## mif-1 MIF (Macrophage migration Inhibitory Factor) related in Caenorhabditis elegans

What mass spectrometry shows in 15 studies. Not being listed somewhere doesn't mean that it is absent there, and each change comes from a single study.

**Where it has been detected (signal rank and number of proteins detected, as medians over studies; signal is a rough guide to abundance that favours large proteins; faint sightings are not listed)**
  whole body — no. 1400 of 5100 (4 studies, 410 to 2500)
  dauer larva — no. 1200 of 3100 (1 study)
  larva — no. 1600 of 3300 (1 study)
  whole animal — no. 2500 of 6000 (1 study)
  young adult — no. 2600 of 5200 (2 studies, 1600 to 3600)
  whole organism — no. 2400 of 4100 (6 studies, 190 to 3500)

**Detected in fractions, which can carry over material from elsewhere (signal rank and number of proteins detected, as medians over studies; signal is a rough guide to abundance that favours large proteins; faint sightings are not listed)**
  whole-animal lysate, soluble fraction — no. 620 of 4000 (1 study)

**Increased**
  adult day 5 vs adult day 1, in single whole adult Caenorhabditis elegans worms: 2x (n=11)
  daf-2(e1370) vs wild type, both at day 15 of adulthood, in whole adult C. elegans worms: 2.5x (n=4)
  tif-1A RNAi vs control RNAi at adult day 12, in whole adult Caenorhabditis elegans worms fed E. coli HT115: 1.9x (n=5)

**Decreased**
  L3 larvae (exiting dauer) vs dauer larvae, in whole daf-2(e1370) mutant Caenorhabditis elegans larvae: 2.3x (n=3)
  day 15 vs day 1 of adulthood, wild type, in whole adult C. elegans worms: 2.1x (n=4)